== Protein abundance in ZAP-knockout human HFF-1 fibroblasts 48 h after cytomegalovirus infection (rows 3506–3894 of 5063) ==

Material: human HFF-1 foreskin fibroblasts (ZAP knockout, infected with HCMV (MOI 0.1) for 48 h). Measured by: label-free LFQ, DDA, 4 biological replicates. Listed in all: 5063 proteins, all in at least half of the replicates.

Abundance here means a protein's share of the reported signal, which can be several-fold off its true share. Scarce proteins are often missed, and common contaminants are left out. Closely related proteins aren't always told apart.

gene name	description	share (ppm)
SUZ12	Polycomb protein SUZ12	15
NAA35	N-alpha-acetyltransferase 35, NatC auxiliary subunit	15
BCAT2	Branched-chain-amino-acid aminotransferase, mitochondrial	15
PSME3IP1	PSME3-interacting protein	15
ARIH1	E3 ubiquitin-protein ligase ARIH1	15
MRPL55	Large ribosomal subunit protein mL55	15
CD320	CD320 antigen	15
DDX20	Probable ATP-dependent RNA helicase DDX20	15
MNAT1	CDK-activating kinase assembly factor MAT1	15
SMAD3	Mothers against decapentaplegic homolog 3	15
MANBA	Beta-mannosidase	15
POLR2G	DNA-directed RNA polymerase II subunit RPB7	15
LAMA4	Laminin subunit alpha-4	15
MFAP1	Microfibrillar-associated protein 1	15
SELENOT	Thioredoxin reductase-like selenoprotein T	15
WDR74	WD repeat-containing protein 74	15
THEM6	Protein THEM6	15
WTAP	Pre-mRNA-splicing regulator WTAP	15
PSMD10	26S proteasome non-ATPase regulatory subunit 10	15
TRAPPC4	Trafficking protein particle complex subunit 4	15
RAB31	Ras-related protein Rab-31	15
CDKN2AIP	CDKN2A-interacting protein	15
VPS41	Vacuolar protein sorting-associated protein 41 homolog	15
RBM5	RNA-binding protein 5	15
INTS4	Integrator complex subunit 4	15
HMGN1	Non-histone chromosomal protein HMG-14	15
HCCS	Holocytochrome c-type synthase	15
DR1	Protein Dr1	15
TMEM70	Transmembrane protein 70, mitochondrial	15
FAM210A	Protein FAM210A	15
CREB1	Cyclic AMP-responsive element-binding protein 1	15
NTPCR	Cancer-related nucleoside-triphosphatase	15
EXOSC5	Exosome complex component RRP46	15
PRKAB1	5'-AMP-activated protein kinase subunit beta-1	15
RPS6KA4	Ribosomal protein S6 kinase alpha-4	15
UBE2H	Ubiquitin-conjugating enzyme E2 H	15
SMARCD1	SWI/SNF-related matrix-associated actin-dependent regulator of chromatin subfamily D member 1	15
KRI1	Protein KRI1 homolog	15
NEDD4	E3 ubiquitin-protein ligase NEDD4	15
GNAI3	Guanine nucleotide-binding protein G(i) subunit alpha-3	15
SAP130	Histone deacetylase complex subunit SAP130	15
MTRES1	Mitochondrial transcription rescue factor 1	15
GNAQ	Guanine nucleotide-binding protein G(q) subunit alpha	15
RUSF1	RUS family member 1	15
KIDINS220	Kinase D-interacting substrate of 220 kDa	15
NCS1	Neuronal calcium sensor 1	15
RGS10	Regulator of G-protein signaling 10	15
STX8	Syntaxin-8	15
GLT8D1	Glycosyltransferase 8 domain-containing protein 1	15
SERPINB9	Serpin B9	15
ARHGAP35	Rho GTPase-activating protein 35	15
RAB43	Ras-related protein Rab-43	15
PPIE	Peptidyl-prolyl cis-trans isomerase E	15
TCAF1	TRPM8 channel-associated factor 1	15
CNOT2	CCR4-NOT transcription complex subunit 2	15
ATRX	Transcriptional regulator ATRX	15
NAV1	Neuron navigator 1	15
PIK3R2	Phosphatidylinositol 3-kinase regulatory subunit beta	15
FASTKD2	FAST kinase domain-containing protein 2, mitochondrial	15
NCDN	Neurochondrin	15
TTC1	Tetratricopeptide repeat protein 1	15
FMN2	Formin-2	15
NID1	Nidogen-1	15
BRI3BP	BRI3-binding protein	15
POLR2L	DNA-directed RNA polymerases I, II, and III subunit RPABC5	15
TSC22D4	TSC22 domain family protein 4	15
LRRC57	Leucine-rich repeat-containing protein 57	15
POLR1B	DNA-directed RNA polymerase I subunit RPA2	15
TGFB1	Transforming growth factor beta-1 proprotein	15
ACSF2	Medium-chain acyl-CoA ligase ACSF2, mitochondrial	15
TASOR	Protein TASOR	15
UBXN6	UBX domain-containing protein 6	15
CLASP2	CLIP-associating protein 2	15
C2orf49	Ashwin	15
CHMP1A	Charged multivesicular body protein 1a	15
SURF6	Surfeit locus protein 6	14
HMGCS1	Hydroxymethylglutaryl-CoA synthase, cytoplasmic	14
NECAP2	Adaptin ear-binding coat-associated protein 2	14
DNPH1	5-hydroxymethyl-dUMP N-hydrolase	14
RABGEF1	Rab5 GDP/GTP exchange factor	14
FNTA	Protein farnesyltransferase/geranylgeranyltransferase type-1 subunit alpha	14
MRPS14	Small ribosomal subunit protein uS14m	14
PPP2R1B	Serine/threonine-protein phosphatase 2A 65 kDa regulatory subunit A beta isoform	14
SLC30A9	Proton-coupled zinc antiporter SLC30A9, mitochondrial	14
CIP2A	Protein CIP2A	14
PDPK1/PDPK2P	3-phosphoinositide-dependent protein kinase 1	14
ENOPH1	Enolase-phosphatase E1	14
MT-ND1	NADH-ubiquinone oxidoreductase chain 1	14
JUND	Transcription factor JunD	14
P3H2	Prolyl 3-hydroxylase 2	14
DPAGT1	UDP-N-acetylglucosamine--dolichyl-phosphate N-acetylglucosaminephosphotransferase	14
RNF149	E3 ubiquitin-protein ligase RNF149	14
QRICH1	Transcriptional regulator QRICH1	14
LTV1	Protein LTV1 homolog	14
CARMIL1	F-actin-uncapping protein LRRC16A	14
GTPBP10	GTP-binding protein 10	14
SYNE2	Nesprin-2	14
MSMO1	Methylsterol monooxygenase 1	14
HARS2	Histidine--tRNA ligase, mitochondrial	14
SSH3	Protein phosphatase Slingshot homolog 3	14
ABR	Active breakpoint cluster region-related protein	14
MAIP1	m-AAA protease-interacting protein 1, mitochondrial	14
MVD	Diphosphomevalonate decarboxylase	14
SCAF1	Splicing factor, arginine/serine-rich 19	14
ERCC2	General transcription and DNA repair factor IIH helicase subunit XPD	14
GTF3C4	General transcription factor 3C polypeptide 4	14
UBL3	Ubiquitin-like protein 3	14
SLC20A1	Sodium-dependent phosphate transporter 1	14
YY1	Transcriptional repressor protein YY1	14
AP1G2	AP-1 complex subunit gamma-like 2	14
XPC	DNA repair protein complementing XP-C cells	14
MED15	Mediator of RNA polymerase II transcription subunit 15	14
NUDCD3	NudC domain-containing protein 3	14
GTF3C1	General transcription factor 3C polypeptide 1	14
RIOX1	Ribosomal oxygenase 1	14
TRAPPC1	Trafficking protein particle complex subunit 1	14
NKRF	NF-kappa-B-repressing factor	14
CHAF1B	Chromatin assembly factor 1 subunit B	14
HSPA14	Heat shock 70 kDa protein 14	14
TPRKB	EKC/KEOPS complex subunit TPRKB	14
DNAAF5	Dynein axonemal assembly factor 5	14
QPRT	Nicotinate-nucleotide pyrophosphorylase [carboxylating]	14
PPWD1	Peptidylprolyl isomerase domain and WD repeat-containing protein 1	14
CHMP2B	Charged multivesicular body protein 2b	14
FBXO6	F-box only protein 6	14
MCAT	Malonyl-CoA-acyl carrier protein transacylase, mitochondrial	14
PTBP3	Polypyrimidine tract-binding protein 3	14
EARS2	Nondiscriminating glutamyl-tRNA synthetase EARS2, mitochondrial	14
CRYZL1	Quinone oxidoreductase-like protein 1	14
PEX19	Peroxisomal biogenesis factor 19	14
CCZ1/CCZ1B	Vacuolar fusion protein CCZ1 homolog	14
NOB1	RNA-binding protein NOB1	14
CCDC9	Coiled-coil domain-containing protein 9	14
RPL22L1	Ribosomal protein eL22-like	14
BACC1	BPTF-associated chromatin complex component 1	14
PTGFRN	Prostaglandin F2 receptor negative regulator	14
PRKD2	Serine/threonine-protein kinase D2	14
QNG1	Queuosine 5'-phosphate N-glycosylase/hydrolase	14
NCAPD3	Condensin-2 complex subunit D3	14
MMAB	Corrinoid adenosyltransferase MMAB	14
TRAPPC11	Trafficking protein particle complex subunit 11	14
APOBEC3B	DNA dC->dU-editing enzyme APOBEC-3B	14
DGLUCY	D-glutamate cyclase, mitochondrial	14
PRPF38A	Pre-mRNA-splicing factor 38A	14
INCENP	Inner centromere protein	14
ECSIT	Evolutionarily conserved signaling intermediate in Toll pathway, mitochondrial	14
MED14	Mediator of RNA polymerase II transcription subunit 14	14
BAIAP2	BAR/IMD domain-containing adapter protein 2	14
RCOR1	REST corepressor 1	14
TMEM97	Sigma intracellular receptor 2	14
TBC1D9B	TBC1 domain family member 9B	14
RNASET2	Ribonuclease T2	14
PCCA	Propionyl-CoA carboxylase alpha chain, mitochondrial	14
PDK1	[Pyruvate dehydrogenase (acetyl-transferring)] kinase isozyme 1, mitochondrial	14
ISYNA1	Inositol-3-phosphate synthase 1	14
VPS26C	Vacuolar protein sorting-associated protein 26C	14
SIPA1	Signal-induced proliferation-associated protein 1	14
MPI	Mannose-6-phosphate isomerase	14
THOC6	THO complex subunit 6	14
PHIP	PH-interacting protein	14
URB1	Nucleolar pre-ribosomal-associated protein 1	14
RAF1	RAF proto-oncogene serine/threonine-protein kinase	14
MED4	Mediator of RNA polymerase II transcription subunit 4	14
CLNS1A	Methylosome subunit pICln	14
HAX1	HCLS1-associated protein X-1	14
LRCH3	DISP complex protein LRCH3	14
CERCAM	Inactive glycosyltransferase 25 family member 3	14
AATF	Protein AATF	14
ACAP2	Arf-GAP with coiled-coil, ANK repeat and PH domain-containing protein 2	14
OSBPL11	Oxysterol-binding protein-related protein 11	13
SMARCB1	SWI/SNF-related matrix-associated actin-dependent regulator of chromatin subfamily B member 1	13
MT-CO3	Cytochrome c oxidase subunit 3	13
VAMP5	Vesicle-associated membrane protein 5	13
TP53I11	Tumor protein p53-inducible protein 11	13
NOP53	Ribosome biogenesis protein NOP53	13
KIF20A	Kinesin-like protein KIF20A	13
PEX3	Peroxisomal biogenesis factor 3	13
DOCK6	Dedicator of cytokinesis protein 6	13
ZDHHC13	Palmitoyltransferase ZDHHC13	13
GOSR1	Golgi SNAP receptor complex member 1	13
MRPS11	Small ribosomal subunit protein uS11m	13
NDUFS7	NADH dehydrogenase [ubiquinone] iron-sulfur protein 7, mitochondrial	13
PRKD1	Serine/threonine-protein kinase D1	13
NUDT19	Acyl-coenzyme A diphosphatase NUDT19	13
SEC14L2	SEC14-like protein 2	13
EIPR1	EARP and GARP complex-interacting protein 1	13
DLG5	Disks large homolog 5	13
PAK4	Serine/threonine-protein kinase PAK 4	13
PALS2	Protein PALS2	13
SDC4	Syndecan-4	13
DHX58	ATP-dependent RNA helicase DHX58	13
RBPJ	Recombining binding protein suppressor of hairless	13
WRNIP1	ATPase WRNIP1	13
QSOX1	Sulfhydryl oxidase 1	13
GSDMD	Gasdermin-D	13
HYPK	Huntingtin-interacting protein K	13
TRIM56	E3 ubiquitin-protein ligase TRIM56	13
LRWD1	Leucine-rich repeat and WD repeat-containing protein 1	13
HACL1	2-hydroxyacyl-CoA lyase 1	13
ZNF766	Zinc finger protein 766	13
TP53RK	EKC/KEOPS complex subunit TP53RK	13
MRPS18A	Large ribosomal subunit protein mL66	13
LSM14A	Protein LSM14 homolog A	13
CHMP6	Charged multivesicular body protein 6	13
PPHLN1	Periphilin-1	13
PPP1R14B	Protein phosphatase 1 regulatory subunit 14B	13
ARK2N	Protein ARK2N	13
PSG5	Pregnancy-specific beta-1-glycoprotein 5	13
POLE3	DNA polymerase epsilon subunit 3	13
OGFOD1	Prolyl 3-hydroxylase OGFOD1	13
HMG20A	High mobility group protein 20A	13
SRP19	Signal recognition particle 19 kDa protein	13
VPS36	Vacuolar protein-sorting-associated protein 36	13
PAM	Peptidyl-glycine alpha-amidating monooxygenase	13
PLSCR3	Phospholipid scramblase 3	13
ADA	Adenosine deaminase	13
TMEM59	Transmembrane protein 59	13
DOLK	Dolichol kinase	13
STXBP5	Syntaxin-binding protein 5	13
TBC1D13	TBC1 domain family member 13	13
TRIM33	E3 ubiquitin-protein ligase TRIM33	13
GID8	Glucose-induced degradation protein 8 homolog	13
NDUFAF7	Protein arginine methyltransferase NDUFAF7, mitochondrial	13
LPXN	Leupaxin	13
ORC4	Origin recognition complex subunit 4	13
CROT	Peroxisomal carnitine O-octanoyltransferase	13
CHLSN	Protein cholesin	13
VPS8	Vacuolar protein sorting-associated protein 8 homolog	13
EHBP1	EH domain-binding protein 1	13
SLC38A1	Sodium-coupled neutral amino acid symporter 1	13
RRP8	Ribosomal RNA-processing protein 8	13
FDX1	Adrenodoxin, mitochondrial	13
RAB24	Ras-related protein Rab-24	13
SGCB	Beta-sarcoglycan	13
IL6ST	Interleukin-6 receptor subunit beta	13
PTDSS1	Phosphatidylserine synthase 1	13
SHPK	Sedoheptulokinase	13
GGCT	Gamma-glutamylcyclotransferase	13
CHPF2	Chondroitin sulfate glucuronyltransferase	13
AARSD1	Alanyl-tRNA editing protein Aarsd1	13
SLC25A32	Solute carrier family 25 member 32	13
ZC3HC1	Zinc finger C3HC-type protein 1	13
SACS	Sacsin	13
SAP30BP	SAP30-binding protein	13
TBC1D2	TBC1 domain family member 2A	13
STAU2	Double-stranded RNA-binding protein Staufen homolog 2	13
TIA1	Cytotoxic granule associated RNA binding protein TIA1	13
CBFB	Core-binding factor subunit beta	13
WAPL	Wings apart-like protein homolog	13
ATG7	Ubiquitin-like modifier-activating enzyme ATG7	13
ITGB3	Integrin beta-3	13
NUP37	Nucleoporin Nup37	13
PALS1	Protein PALS1	13
GTF3C5	General transcription factor 3C polypeptide 5	13
SCO2	Protein SCO2 homolog, mitochondrial	13
B3GLCT	Beta-1,3-glucosyltransferase	13
CREBBP	CREB-binding protein	13
CKAP2	Cytoskeleton-associated protein 2	13
USP48	Ubiquitin carboxyl-terminal hydrolase 48	13
MORC2	ATPase MORC2	13
MRI1	Methylthioribose-1-phosphate isomerase	13
NME4	Nucleoside diphosphate kinase, mitochondrial	13
NDUFS6	NADH dehydrogenase [ubiquinone] iron-sulfur protein 6, mitochondrial	13
ZC3H13	Zinc finger CCCH domain-containing protein 13	13
AK5	Adenylate kinase isoenzyme 5	13
PTDSS2	Phosphatidylserine synthase 2	13
SMAP	Small acidic protein	13
GPN1	GPN-loop GTPase 1	13
DNASE1L1	Deoxyribonuclease-1-like 1	13
SLMAP	Sarcolemmal membrane-associated protein	13
PACSIN3	Protein kinase C and casein kinase substrate in neurons protein 3	13
TIMM22	Mitochondrial import inner membrane translocase subunit Tim22	13
POLR1E	DNA-directed RNA polymerase I subunit RPA49	13
ATG5	Autophagy protein 5	13
NDC80	Kinetochore protein NDC80 homolog	13
UBP1	Upstream-binding protein 1	13
GMPR	GMP reductase 1	13
ACSS2	Acetyl-coenzyme A synthetase, cytoplasmic	13
NIF3L1	NIF3-like protein 1	13
CSTF2T	Cleavage stimulation factor subunit 2 tau variant	13
STX17	Syntaxin-17	13
EXOSC8	Exosome complex component RRP43	12
SUGP2	SURP and G-patch domain-containing protein 2	12
EXOG	Nuclease EXOG, mitochondrial	12
DCAKD	Dephospho-CoA kinase domain-containing protein	12
NUCKS1	Nuclear ubiquitous casein and cyclin-dependent kinase substrate 1	12
ERCC3	General transcription and DNA repair factor IIH helicase/translocase subunit XPB	12
SNAPIN	SNARE-associated protein Snapin	12
BCL2L1	Bcl-2-like protein 1	12
PLCD1	1-phosphatidylinositol 4,5-bisphosphate phosphodiesterase delta-1	12
GAS6	Growth arrest-specific protein 6	12
SGTB	Small glutamine-rich tetratricopeptide repeat-containing protein beta	12
CCNT1	Cyclin-T1	12
ADCY9	Adenylate cyclase type 9	12
CCDC86	Coiled-coil domain-containing protein 86	12
NADK2	NAD kinase 2, mitochondrial	12
MZT2B	Mitotic-spindle organizing protein 2B	12
CHMP7	Charged multivesicular body protein 7	12
EI24	Etoposide-induced protein 2.4 homolog	12
EML1	Echinoderm microtubule-associated protein-like 1	12
PRPF38B	Pre-mRNA-splicing factor 38B	12
GTF2E1	General transcription factor IIE subunit 1	12
CWC27	Spliceosome-associated protein CWC27 homolog	12
DIAPH2	Protein diaphanous homolog 2	12
GOLM1	Golgi membrane protein 1	12
SUOX	Sulfite oxidase, mitochondrial	12
DHX57	Putative ATP-dependent RNA helicase DHX57	12
PRPSAP2	Phosphoribosyl pyrophosphate synthase-associated protein 2	12
PIGU	GPI-anchor transamidase component PIGU	12
HDAC1	Histone deacetylase 1	12
MYD88	Myeloid differentiation primary response protein MyD88	12
TACC2	Transforming acidic coiled-coil-containing protein 2	12
NIT1	Deaminated glutathione amidase	12
FANCI	Fanconi anemia group I protein	12
WAC	WW domain-containing adapter protein with coiled-coil	12
HDGFL3	Hepatoma-derived growth factor-related protein 3	12
UBQLN4	Ubiquilin-4	12
GLG1	Golgi apparatus protein 1	12
TIMM9	Mitochondrial import inner membrane translocase subunit Tim9	12
PHC3	Polyhomeotic-like protein 3	12
MYL6B	Myosin light chain 6B	12
SMAD4	Mothers against decapentaplegic homolog 4	12
NELFE	Negative elongation factor E	12
CDK12	Cyclin-dependent kinase 12	12
CDCA8	Borealin	12
CD274	Programmed cell death 1 ligand 1	12
RAB29	Ras-related protein Rab-7L1	12
DTD1	D-aminoacyl-tRNA deacylase 1	12
TNFRSF10B	Tumor necrosis factor receptor superfamily member 10B	12
SPG21	Maspardin	12
CPEB4	Cytoplasmic polyadenylation element-binding protein 4	12
TMEM237	Transmembrane protein 237	12
SHKBP1	SH3KBP1-binding protein 1	12
UBE2Q1	Ubiquitin-conjugating enzyme E2 Q1	12
ZNF512	Zinc finger protein 512	12
VPS13A	Intermembrane lipid transfer protein VPS13A	12
STK4	Serine/threonine-protein kinase 4	12
BPTF	Nucleosome-remodeling factor subunit BPTF	12
COQ6	Ubiquinone biosynthesis monooxygenase COQ6, mitochondrial	12
SELENOI	Ethanolaminephosphotransferase 1	12
ADAM17	Disintegrin and metalloproteinase domain-containing protein 17	12
P4HTM	Transmembrane prolyl 4-hydroxylase	12
DCAF7	DDB1- and CUL4-associated factor 7	12
CUX1	Homeobox protein cut-like 1	12
AGO1	Protein argonaute-1	12
GNPDA2	Glucosamine-6-phosphate deaminase 2	12
ACY1	Aminoacylase-1	12
LPCAT4	Lysophospholipid acyltransferase LPCAT4	12
PTRHD1	Putative peptidyl-tRNA hydrolase PTRHD1	12
TIMM29	Mitochondrial import inner membrane translocase subunit Tim29	12
HGH1	Protein HGH1 homolog	12
PPAT	Amidophosphoribosyltransferase	12
ST7	Suppressor of tumorigenicity 7 protein	12
WDR45	WD repeat domain phosphoinositide-interacting protein 4	12
ARID2	AT-rich interactive domain-containing protein 2	12
TMEM65	Transmembrane protein 65	12
TRABD	TraB domain-containing protein	12
AKAP17A	A-kinase anchor protein 17A	12
ALG6	Dolichyl pyrophosphate Man9GlcNAc2 alpha-1,3-glucosyltransferase	12
FAM20B	Glycosaminoglycan xylosylkinase	12
AKT2	RAC-beta serine/threonine-protein kinase	12
SPIN1	Spindlin-1	12
APIP	Methylthioribulose-1-phosphate dehydratase	12
RALB	Ras-related protein Ral-B	12
CTDSPL2	CTD small phosphatase-like protein 2	12
GCLC	Glutamate--cysteine ligase catalytic subunit	12
POLR3B	DNA-directed RNA polymerase III subunit RPC2	12
CROCC	Rootletin	12
LONP2	Lon protease homolog 2, peroxisomal	12
NUDCD2	NudC domain-containing protein 2	12
TERF2	Telomeric repeat-binding factor 2	12
ABCD1	ATP-binding cassette sub-family D member 1	12
PPP1R13L	RelA-associated inhibitor	12
SHFL	Shiftless antiviral inhibitor of ribosomal frameshifting protein	12
FRMD6	FERM domain-containing protein 6	12
BOD1L1	Biorientation of chromosomes in cell division protein 1-like 1	12
AASS	Alpha-aminoadipic semialdehyde synthase, mitochondrial	12
EPN2	Epsin-2	12
RASAL2	Ras GTPase-activating protein nGAP	12
MKRN2	E3 ubiquitin-protein ligase makorin-2	12
CNOT11	CCR4-NOT transcription complex subunit 11	12
MOB4	MOB-like protein phocein	12
GHDC	GH3 domain-containing protein	12
MGARP	Protein MGARP	12
GPR108	Protein GPR108	12
TXNRD2	Thioredoxin reductase 2, mitochondrial	12
TRAM2	Translocating chain-associated membrane protein 2	12
CBL	E3 ubiquitin-protein ligase CBL	12
ITM2C	Integral membrane protein 2C	11